# Pseudomonas putida ADP compound hydrolase (nudE) [Q88R74]

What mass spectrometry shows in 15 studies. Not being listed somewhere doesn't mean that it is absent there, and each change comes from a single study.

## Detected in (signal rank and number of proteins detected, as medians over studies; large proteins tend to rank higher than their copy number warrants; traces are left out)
- cultured cells	no. 900 of 2000 (14 studies, middle half 820 to 1100)

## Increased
- membrane-enriched fraction of cultured Pseudomonas putida BIRD-1 ΔaepXVW mutant cells; 2-aminoethylphosphonate as sole phosphorus source vs low phosphate: 4.4-fold (n=3)

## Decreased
- genome-reduced Pseudomonas putida KT2440 SEM1.4 cells grown on acetate minimal medium; gacA E197K and fabB L77P double mutant vs parental strain, both grown in 100 mM acetate: 1.6-fold (n=4)